**PS 18:1_20:4**

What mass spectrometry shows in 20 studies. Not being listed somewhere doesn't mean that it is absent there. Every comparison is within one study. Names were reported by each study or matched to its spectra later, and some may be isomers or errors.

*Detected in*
- Hep3B cells (Homo sapiens)  2 studies
- ear skin (Mus musculus)  2 studies
- liver (Mus musculus)  2 studies
- cerebrum (Mus musculus)  2 studies
- 17CM98 cells (Canis lupus familiaris)  1 study
- Abram cells (Canis lupus familiaris)  1 study
- Angus cells (Canis lupus familiaris)  1 study
- Bliley cells (Canis lupus familiaris)  1 study
- C2 cells (Canis lupus familiaris)  1 study
- CML10C2 cells (Canis lupus familiaris)  1 study
- CML6M cells (Canis lupus familiaris)  1 study
- CMT12 cells (Canis lupus familiaris)  1 study
- CMT27 cells (Canis lupus familiaris)  1 study
- CTAC cells (Canis lupus familiaris)  1 study
- Cindy-HSA cells (Canis lupus familiaris)  1 study
- D17 cells (Canis lupus familiaris)  1 study
- DH82 cells (Canis lupus familiaris)  1 study
- Den-HSA cells (Canis lupus familiaris)  1 study
- Gracie cells (Canis lupus familiaris)  1 study
- HMPOS cells (Canis lupus familiaris)  1 study
- Jones cells (Canis lupus familiaris)  1 study
- Kinsey cells (Canis lupus familiaris)  1 study
- McKinley cells (Canis lupus familiaris)  1 study
- Moresco cells (Canis lupus familiaris)  1 study
- Nike cells (Canis lupus familiaris)  1 study
- OS24 cells (Canis lupus familiaris)  1 study
- OSA8 cells (Canis lupus familiaris)  1 study
- PARKS cells (Canis lupus familiaris)  1 study
- SB cells (Canis lupus familiaris)  1 study
- STSA-1 cells (Canis lupus familiaris)  1 study
- Tyler1 cells (Canis lupus familiaris)  1 study
- Tyler2 cells (Canis lupus familiaris)  1 study
- Yamane cells (Canis lupus familiaris)  1 study
- dried blood spots (Homo sapiens)  1 study
- A549 cells (Homo sapiens)  1 study
- A549 cells (Homo sapiens with Rickettsia parkeri)  1 study
- hippocampus (Homo sapiens)  1 study
- U2OS cells (Homo sapiens)  1 study
- MIA PaCa-2 cells (Homo sapiens)  1 study
- blood (Homo sapiens)  1 study
- dorsolateral prefrontal cortex (Homo sapiens)  1 study
- liver (Macaca fascicularis)  1 study
- blood serum (Macaca fascicularis)  1 study
- hepatic portal vein serum (Macaca fascicularis)  1 study
- testis (Mus musculus)  1 study
- liver tumor (Mus musculus)  1 study
- spinal cord (Mus musculus)  1 study
- brain (Mus musculus)  1 study
- kidney (Rattus norvegicus)  1 study
- lung (Rattus norvegicus)  1 study

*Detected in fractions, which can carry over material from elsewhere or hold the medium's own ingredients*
- skeletal muscle, mitochondria (Mus musculus)  1 study

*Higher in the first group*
- spontaneous type 2 diabetes vs healthy control, both on chow diet — liver of aged male cynomolgus macaques — 2.3x (n=3)

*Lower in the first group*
- Fads2 knockout vs wild type — testis of 8-10 week old male C57BL/6J mice — 47x (n=3)
- dimerizer (24 h) vs untreated — human U2OS osteosarcoma cells expressing Dmr-PERK — 3.1x (n=3)